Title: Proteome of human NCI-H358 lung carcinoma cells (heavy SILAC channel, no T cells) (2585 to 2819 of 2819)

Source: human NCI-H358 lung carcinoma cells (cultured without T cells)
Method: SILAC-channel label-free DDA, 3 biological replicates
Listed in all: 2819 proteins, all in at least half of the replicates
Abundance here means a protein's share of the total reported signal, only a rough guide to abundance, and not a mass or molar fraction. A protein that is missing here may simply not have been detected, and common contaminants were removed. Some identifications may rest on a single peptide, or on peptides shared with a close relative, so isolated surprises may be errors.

NF-kappa-B essential modulator (IKBKG): 4.6 ppm, detected in 2 of 3; Pygopus homolog 2 (PYGO2): 4.6 ppm, detected in 2 of 3; Ankyrin-3 (ANK3): 4.6 ppm; GTPase-activating protein and VPS9 domain-containing protein 1 (GAPVD1): 4.6 ppm, detected in 2 of 3; NADH dehydrogenase [ubiquinone] 1 beta subcomplex subunit 3 (NDUFB3): 4.5 ppm, detected in 2 of 3; THO complex subunit 3 (THOC3): 4.5 ppm; Protein kinase C delta type (PRKCD): 4.5 ppm; Histone H1.1 (H1-1): 4.5 ppm, detected in 2 of 3; Large ribosomal subunit protein uL14m (MRPL14): 4.5 ppm; G antigen 2D (GAGE2D/GAGE2A/GAGE2E/…): 4.5 ppm, detected in 2 of 3; Vacuolar protein sorting-associated protein 37B (VPS37B): 4.4 ppm, detected in 2 of 3; Centromere/kinetochore protein zw10 homolog (ZW10): 4.4 ppm; Arylsulfatase A (ARSA): 4.4 ppm; Mitochondrial import inner membrane translocase subunit Tim23 (TIMM23/TIMM23B): 4.4 ppm, detected in 2 of 3; Ribosomal RNA processing protein 1 homolog B (RRP1B): 4.4 ppm, detected in 2 of 3; DnaJ homolog subfamily B member 6 (DNAJB6): 4.4 ppm, detected in 2 of 3; Nectin-4 (NECTIN4): 4.4 ppm, detected in 2 of 3; Transcription initiation factor TFIID subunit 9 (TAF9): 4.4 ppm; Oxygen-dependent coproporphyrinogen-III oxidase, mitochondrial (CPOX): 4.4 ppm, detected in 2 of 3; Bifunctional arginine demethylase and lysyl-hydroxylase JMJD6 (JMJD6): 4.3 ppm, detected in 2 of 3; Inositol monophosphatase 1 (IMPA1): 4.3 ppm, detected in 2 of 3; Signal transducing adapter molecule 2 (STAM2): 4.3 ppm, detected in 2 of 3; Transformer-2 protein homolog alpha (TRA2A): 4.3 ppm, detected in 2 of 3.
Estradiol 17-beta-dehydrogenase 11 (HSD17B11): 4.3 ppm, detected in 2 of 3; Transcriptional regulator QRICH1 (QRICH1): 4.3 ppm; Probable ribosome biogenesis protein RLP24 (RSL24D1): 4.2 ppm, detected in 2 of 3; WD repeat-containing protein 3 (WDR3): 4.2 ppm, detected in 2 of 3; Ubiquitin conjugation factor E4 A (UBE4A): 4.2 ppm, detected in 2 of 3; Cytoskeleton-associated protein 2 (CKAP2): 4.2 ppm; Myosin light chain kinase, smooth muscle (MYLK): 4.2 ppm, detected in 2 of 3; Guanine nucleotide-binding protein-like 1 (GNL1): 4.2 ppm, detected in 2 of 3; Cullin-1 (CUL1): 4.2 ppm, detected in 2 of 3; Retrotransposon-derived protein PEG10 (PEG10): 4.2 ppm, detected in 2 of 3; ER membrane protein complex subunit 10 (EMC10): 4.2 ppm, detected in 2 of 3; RWD domain-containing protein 4 (RWDD4): 4.1 ppm, detected in 2 of 3; UPF0488 protein C8orf33 (C8orf33): 4.1 ppm, detected in 2 of 3; Protein bicaudal D homolog 2 (BICD2): 4.1 ppm, detected in 2 of 3; Histone-lysine N-methyltransferase EHMT1 (EHMT1): 4.1 ppm, detected in 2 of 3; SHC SH2 domain-binding protein 1 (SHCBP1): 4.1 ppm; Pseudouridylate synthase 7 homolog (PUS7): 4.1 ppm, detected in 2 of 3; Lipid droplet-associated hydrolase (LDAH): 4.1 ppm; GPI-anchor transamidase component PIGS (PIGS): 4 ppm, detected in 2 of 3; Hepatocyte nuclear factor 3-beta (FOXA2): 4 ppm, detected in 2 of 3; ADP-dependent glucokinase (ADPGK): 4 ppm, detected in 2 of 3; Lipid scramblase CLPTM1L (CLPTM1L): 4 ppm, detected in 2 of 3; Delta-1-pyrroline-5-carboxylate dehydrogenase, mitochondrial (ALDH4A1): 4 ppm, detected in 2 of 3.
Uncharacterized protein C1orf21 (C1orf21): 4 ppm, detected in 2 of 3; U6 snRNA-associated Sm-like protein LSm2 (LSM2): 4 ppm; Cartilage-associated protein (CRTAP): 4 ppm; CCR4-NOT transcription complex subunit 1 (CNOT1): 4 ppm, detected in 2 of 3; Protoporphyrinogen oxidase (PPOX): 4 ppm, detected in 2 of 3; Zinc phosphodiesterase ELAC protein 2 (ELAC2): 3.9 ppm, detected in 2 of 3; Centrin-2 (CETN2): 3.9 ppm, detected in 2 of 3; Transmembrane protein 179B (TMEM179B): 3.9 ppm, detected in 2 of 3; Syntaxin-8 (STX8): 3.9 ppm, detected in 2 of 3; Aspartyl aminopeptidase (DNPEP): 3.8 ppm, detected in 2 of 3; Serine/threonine-protein kinase VRK1 (VRK1): 3.8 ppm; Sperm-associated antigen 7 (SPAG7): 3.8 ppm, detected in 2 of 3; UPF0235 protein C15orf40 (C15orf40): 3.8 ppm, detected in 2 of 3; Ribonuclease P protein subunit p29 (POP4): 3.8 ppm, detected in 2 of 3; DnaJ homolog subfamily B member 14 (DNAJB14): 3.8 ppm, detected in 2 of 3; SH3 domain-binding protein 1 (SH3BP1/BARGIN): 3.8 ppm, detected in 2 of 3; Mevalonate kinase (MVK): 3.8 ppm, detected in 2 of 3; Rho-associated protein kinase 2 (ROCK2): 3.7 ppm, detected in 2 of 3; Cysteine desulfurase (NFS1): 3.7 ppm, detected in 2 of 3; Exosome complex component CSL4 (EXOSC1): 3.7 ppm, detected in 2 of 3; Small ribosomal subunit protein uS11m (MRPS11): 3.7 ppm, detected in 2 of 3; Testis-expressed protein 10 (TEX10): 3.7 ppm, detected in 2 of 3; Bis(5'-adenosyl)-triphosphatase ENPP4 (ENPP4): 3.7 ppm.
Structural maintenance of chromosomes flexible hinge domain-containing protein 1 (SMCHD1): 3.7 ppm, detected in 2 of 3; Ufm1-specific protease 2 (UFSP2): 3.7 ppm, detected in 2 of 3; Haloacid dehalogenase-like hydrolase domain-containing protein 2 (HDHD2): 3.7 ppm, detected in 2 of 3; tRNA (guanine(27)-N(2))-dimethyltransferase (TRMT1L): 3.7 ppm, detected in 2 of 3; Methionine aminopeptidase 2 (METAP2): 3.6 ppm, detected in 2 of 3; ORM1-like protein 1 (ORMDL1): 3.6 ppm, detected in 2 of 3; Zinc finger CCCH domain-containing protein 11A (ZC3H11A): 3.6 ppm, detected in 2 of 3; RNA polymerase II-associated protein 3 (RPAP3): 3.6 ppm, detected in 2 of 3; Galactose mutarotase (GALM): 3.6 ppm, detected in 2 of 3; A-kinase anchor protein 9 (AKAP9): 3.6 ppm, detected in 2 of 3; Supervillin (SVIL): 3.6 ppm, detected in 2 of 3; Inositol polyphosphate 4-phosphatase type II (INPP4B): 3.6 ppm; Tyrosine-protein phosphatase non-receptor type 11 (PTPN11): 3.6 ppm, detected in 2 of 3; Glycine amidinotransferase, mitochondrial (GATM): 3.6 ppm, detected in 2 of 3; TP53-regulated inhibitor of apoptosis 1 (TRIAP1): 3.6 ppm, detected in 2 of 3; Protein SAAL1 (SAAL1): 3.5 ppm, detected in 2 of 3; Latexin (LXN): 3.5 ppm, detected in 2 of 3; Oxysterol-binding protein 1 (OSBP): 3.5 ppm, detected in 2 of 3; Exosome complex component 10 (EXOSC10): 3.5 ppm, detected in 2 of 3; Nucleolar protein 11 (NOL11): 3.5 ppm; GPI-anchor transamidase (PIGK): 3.5 ppm; Zinc finger protein 830 (ZNF830): 3.5 ppm, detected in 2 of 3; Polymerase delta-interacting protein 2 (POLDIP2): 3.5 ppm, detected in 2 of 3.
Transmembrane prolyl 4-hydroxylase (P4HTM): 3.5 ppm, detected in 2 of 3; Ubiquinol-cytochrome c reductase complex assembly factor 1 (UQCC1): 3.5 ppm, detected in 2 of 3; Serine hydroxymethyltransferase, cytosolic (SHMT1): 3.5 ppm, detected in 2 of 3; DNA-directed RNA polymerases I, II, and III subunit RPABC5 (POLR2L): 3.5 ppm; Flotillin-1 (FLOT1): 3.5 ppm, detected in 2 of 3; Fos-related antigen 2 (FOSL2): 3.4 ppm, detected in 2 of 3; Proton-transporting V-type ATPase complex assembly regulator TMEM9 (TMEM9): 3.4 ppm, detected in 2 of 3; Adhesion G-protein coupled receptor F1 (ADGRF1): 3.4 ppm, detected in 2 of 3; Histone deacetylase complex subunit SAP30 (SAP30): 3.4 ppm, detected in 2 of 3; Large ribosomal subunit protein mL63 (MRPL57): 3.4 ppm, detected in 2 of 3; Bromodomain-containing protein 4 (BRD4): 3.4 ppm, detected in 2 of 3; Transmembrane protein 201 (TMEM201): 3.4 ppm; Protein O-mannosyl-transferase TMTC3 (TMTC3): 3.3 ppm, detected in 2 of 3; BRO1 domain-containing protein BROX (BROX): 3.3 ppm, detected in 2 of 3; Torsin-1A (TOR1A): 3.3 ppm, detected in 2 of 3; Tripartite motif-containing protein 2 (TRIM2): 3.3 ppm, detected in 2 of 3; GRIP and coiled-coil domain-containing protein 1 (GCC1): 3.3 ppm, detected in 2 of 3; DCN1-like protein 1 (DCUN1D1): 3.3 ppm; Multifunctional procollagen lysine hydroxylase and glycosyltransferase LH3 (PLOD3): 3.3 ppm, detected in 2 of 3; Oxidation resistance protein 1 (OXR1): 3.3 ppm, detected in 2 of 3; Lysophosphatidylserine lipase ABHD12 (ABHD12): 3.2 ppm, detected in 2 of 3; Forkhead box protein K2 (FOXK2): 3.2 ppm, detected in 2 of 3; TBC1 domain family member 10A (TBC1D10A): 3.2 ppm, detected in 2 of 3.
Guanylate kinase (GUK1): 3.2 ppm, detected in 2 of 3; Nicotinamide/nicotinic acid mononucleotide adenylyltransferase 1 (NMNAT1): 3.2 ppm, detected in 2 of 3; MAP7 domain-containing protein 3 (MAP7D3): 3.2 ppm, detected in 2 of 3; Nucleolar protein 14 (NOP14): 3.1 ppm, detected in 2 of 3; Probable E3 ubiquitin-protein ligase HECTD4 (HECTD4): 3.1 ppm; Cyclin-G-associated kinase (GAK): 3.1 ppm; Replication factor C subunit 3 (RFC3): 3.1 ppm, detected in 2 of 3; TIMELESS-interacting protein (TIPIN): 3.1 ppm, detected in 2 of 3; Cyclin-dependent kinase 11B (CDK11B/CDK11A): 3 ppm, detected in 2 of 3; Mannose-6-phosphate isomerase (MPI): 3 ppm, detected in 2 of 3; Transcription factor p65 (RELA): 3 ppm, detected in 2 of 3; Zinc transporter 7 (SLC30A7): 3 ppm, detected in 2 of 3; Embigin (EMB): 3 ppm, detected in 2 of 3; Abscission/NoCut checkpoint regulator (ZFYVE19): 2.9 ppm, detected in 2 of 3; E3 ubiquitin-protein ligase TRIM23 (TRIM23): 2.9 ppm; UDP-N-acetylglucosamine transferase subunit ALG13 (ALG13): 2.9 ppm, detected in 2 of 3; PC4 and SFRS1-interacting protein (PSIP1): 2.9 ppm, detected in 2 of 3; Fibronectin type III domain-containing protein 3B (FNDC3B): 2.9 ppm, detected in 2 of 3; ATP-dependent zinc metalloprotease YME1L1 (YME1L1): 2.9 ppm, detected in 2 of 3; WD repeat-containing protein 82 (WDR82): 2.8 ppm, detected in 2 of 3; U5 small nuclear ribonucleoprotein TSSC4 (TSSC4): 2.8 ppm, detected in 2 of 3; Beta-1,4-galactosyltransferase 1 (B4GALT1): 2.8 ppm; ATP-dependent RNA helicase DHX30 (DHX30): 2.8 ppm, detected in 2 of 3.
Serine--tRNA ligase, mitochondrial (SARS2): 2.8 ppm, detected in 2 of 3; Syntaxin-10 (STX10): 2.8 ppm, detected in 2 of 3; Transmembrane 9 superfamily member 4 (TM9SF4): 2.7 ppm, detected in 2 of 3; Striatin (STRN): 2.7 ppm, detected in 2 of 3; Probable bifunctional dTTP/UTP pyrophosphatase/methyltransferase protein (ASMTL): 2.7 ppm, detected in 2 of 3; Putative monooxygenase p33MONOX (KIAA1191): 2.7 ppm, detected in 2 of 3; Biogenesis of lysosome-related organelles complex 1 subunit 2 (BLOC1S2): 2.7 ppm, detected in 2 of 3; Unconventional prefoldin RPB5 interactor 1 (URI1): 2.7 ppm; C-terminal-binding protein 2 (CTBP2): 2.7 ppm, detected in 2 of 3; Mini-chromosome maintenance complex-binding protein (MCMBP): 2.7 ppm, detected in 2 of 3; Ubiquitin-conjugating enzyme E2 G1 (UBE2G1): 2.6 ppm, detected in 2 of 3; Zinc finger C3HC-type protein 1 (ZC3HC1): 2.6 ppm, detected in 2 of 3; Endonuclease/exonuclease/phosphatase family domain-containing protein 1 (EEPD1): 2.6 ppm; Interferon-induced transmembrane protein 3 (IFITM3): 2.6 ppm, detected in 2 of 3; Ribonuclease H2 subunit B (RNASEH2B): 2.6 ppm, detected in 2 of 3; N-alpha-acetyltransferase 38, NatC auxiliary subunit (NAA38): 2.6 ppm, detected in 2 of 3; Exosome complex component RRP4 (EXOSC2): 2.6 ppm; E3 ubiquitin-protein ligase NEDD4 (NEDD4): 2.6 ppm, detected in 2 of 3; Voltage-dependent calcium channel subunit alpha-2/delta-1 (CACNA2D1): 2.6 ppm, detected in 2 of 3; Glycogen phosphorylase, liver form (PYGL): 2.5 ppm; Pachytene checkpoint protein 2 homolog (TRIP13): 2.5 ppm, detected in 2 of 3; Iron-sulfur cluster transfer protein NUBPL (NUBPL): 2.5 ppm, detected in 2 of 3; Soluble calcium-activated nucleotidase 1 (CANT1): 2.5 ppm, detected in 2 of 3.
5'-nucleotidase domain-containing protein 1 (NT5DC1): 2.5 ppm, detected in 2 of 3; Small ribosomal subunit protein uS9m (MRPS9): 2.5 ppm, detected in 2 of 3; Peptidyl-tRNA hydrolase (PTRH1): 2.5 ppm, detected in 2 of 3; Transcription factor E2F4 (E2F4): 2.5 ppm, detected in 2 of 3; Transcription intermediary factor 1-alpha (TRIM24): 2.5 ppm, detected in 2 of 3; Protein FAM76B (FAM76B): 2.4 ppm, detected in 2 of 3; Glutathione-specific gamma-glutamylcyclotransferase 2 (CHAC2): 2.4 ppm, detected in 2 of 3; PAX3- and PAX7-binding protein 1 (PAXBP1): 2.4 ppm, detected in 2 of 3; COMM domain-containing protein 3 (COMMD3): 2.4 ppm; Cullin-2 (CUL2): 2.4 ppm; Pre-mRNA-splicing factor SYF1 (XAB2): 2.4 ppm, detected in 2 of 3; Adapter molecule crk (CRK): 2.3 ppm, detected in 2 of 3; NGFI-A-binding protein 1 (NAB1): 2.3 ppm, detected in 2 of 3; Insulin-like growth factor 2 mRNA-binding protein 3 (IGF2BP3): 2.3 ppm, detected in 2 of 3; Reactive oxygen species modulator 1 (ROMO1): 2.3 ppm, detected in 2 of 3; RNA-binding protein 12B (RBM12B): 2.3 ppm, detected in 2 of 3; Spartin (SPART): 2.3 ppm, detected in 2 of 3; Queuine tRNA-ribosyltransferase catalytic subunit 1 (QTRT1): 2.3 ppm, detected in 2 of 3; Urokinase-type plasminogen activator (PLAU): 2.3 ppm, detected in 2 of 3; Glycogen debranching enzyme (AGL): 2.3 ppm, detected in 2 of 3; Large ribosomal subunit protein uL15m (MRPL15): 2.3 ppm, detected in 2 of 3; 2-hydroxyacyl-CoA lyase 2 (ILVBL): 2.2 ppm, detected in 2 of 3; N-alpha-acetyltransferase 25, NatB auxiliary subunit (NAA25): 2.2 ppm, detected in 2 of 3.
Tubulin--tyrosine ligase-like protein 12 (TTLL12): 2.1 ppm, detected in 2 of 3; Charged multivesicular body protein 1a (CHMP1A): 2.1 ppm, detected in 2 of 3; DNA ligase 1 (LIG1): 2.1 ppm, detected in 2 of 3; Argininosuccinate synthase (ASS1): 2.1 ppm, detected in 2 of 3; NADH-ubiquinone oxidoreductase chain 1 (MT-ND1): 2.1 ppm, detected in 2 of 3; Homeobox protein Nkx-2.1 (NKX2-1/NKX2-4): 2.1 ppm, detected in 2 of 3; Protein HGH1 homolog (HGH1): 2.1 ppm, detected in 2 of 3; Microtubule nucleation factor SSNA1 (SSNA1): 2 ppm, detected in 2 of 3; Procollagen-lysine,2-oxoglutarate 5-dioxygenase 2 (PLOD2): 2 ppm, detected in 2 of 3; Fibronectin type-III domain-containing protein 3A (FNDC3A): 2 ppm, detected in 2 of 3; M-phase phosphoprotein 8 (MPHOSPH8): 2 ppm, detected in 2 of 3; RNA-binding protein FXR2 (FXR2): 2 ppm, detected in 2 of 3; Pumilio homolog 3 (PUM3): 2 ppm, detected in 2 of 3; NADH-ubiquinone oxidoreductase chain 2 (MT-ND2): 2 ppm, detected in 2 of 3; Large ribosomal subunit protein bL33m (MRPL33): 1.9 ppm, detected in 2 of 3; Integrator complex subunit 13 (INTS13): 1.9 ppm, detected in 2 of 3; Sororin (CDCA5): 1.9 ppm, detected in 2 of 3; UL16-binding protein 2 (ULBP2/RAET1L/RAET1G): 1.9 ppm, detected in 2 of 3; Pre-mRNA-splicing factor ATP-dependent RNA helicase DHX16 (DHX16): 1.9 ppm, detected in 2 of 3; Syntaxin-16 (STX16): 1.9 ppm, detected in 2 of 3; Peroxiredoxin-like 2A (PRXL2A): 1.9 ppm, detected in 2 of 3; Chromatin assembly factor 1 subunit A (CHAF1A): 1.8 ppm, detected in 2 of 3; Cystathionine beta-synthase (CBS): 1.8 ppm, detected in 2 of 3.
Ataxin-7-like protein 3B (ATXN7L3B): 1.8 ppm, detected in 2 of 3; Integrator complex subunit 14 (INTS14): 1.8 ppm, detected in 2 of 3; Macrophage-stimulating protein receptor (MST1R): 1.8 ppm, detected in 2 of 3; Prenylcysteine oxidase 1-like (PCYOX1L): 1.8 ppm, detected in 2 of 3; Endoribonuclease YbeY (YBEY): 1.7 ppm, detected in 2 of 3; Serine/threonine-protein phosphatase 4 regulatory subunit 3A (PPP4R3A): 1.7 ppm, detected in 2 of 3; Coiled-coil domain-containing protein 134 (CCDC134): 1.7 ppm; Phosphomevalonate kinase (PMVK): 1.7 ppm, detected in 2 of 3; Oxysterol-binding protein-related protein 9 (OSBPL9): 1.7 ppm, detected in 2 of 3; Mitochondrial Rho GTPase 1 (RHOT1): 1.7 ppm, detected in 2 of 3; CCR4-NOT transcription complex subunit 10 (CNOT10): 1.7 ppm, detected in 2 of 3; SUN domain-containing protein 1 (SUN1): 1.6 ppm, detected in 2 of 3; N-acetylgalactosamine-6-sulfatase (GALNS): 1.6 ppm, detected in 2 of 3; Ras GTPase-activating protein 1 (RASA1): 1.6 ppm, detected in 2 of 3; Uncharacterized protein KIAA2013 (KIAA2013): 1.5 ppm, detected in 2 of 3; Pre-mRNA-splicing factor CWC22 homolog (CWC22): 1.5 ppm, detected in 2 of 3; Proteasome assembly chaperone 1 (PSMG1): 1.5 ppm, detected in 2 of 3; Leucine-rich repeat-containing protein 41 (LRRC41): 1.5 ppm, detected in 2 of 3; Long-chain fatty acid transport protein 4 (SLC27A4): 1.5 ppm, detected in 2 of 3; Rho guanine nucleotide exchange factor 7 (ARHGEF7): 1.5 ppm, detected in 2 of 3; Transcription termination factor 1, mitochondrial (MTERF1): 1.5 ppm, detected in 2 of 3; Sister chromatid cohesion protein DCC1 (DSCC1): 1.5 ppm, detected in 2 of 3; Dedicator of cytokinesis protein 5 (DOCK5): 1.3 ppm, detected in 2 of 3.
Parafibromin (CDC73): 1.3 ppm, detected in 2 of 3; Nucleolar complex protein 4 homolog (NOC4L): 1.3 ppm, detected in 2 of 3; Protein unc-13 homolog D (UNC13D): 1.3 ppm, detected in 2 of 3; DNA ligase 3 (LIG3): 1.2 ppm, detected in 2 of 3; Beta-2-syntrophin (SNTB2): 0.92 ppm, detected in 2 of 3.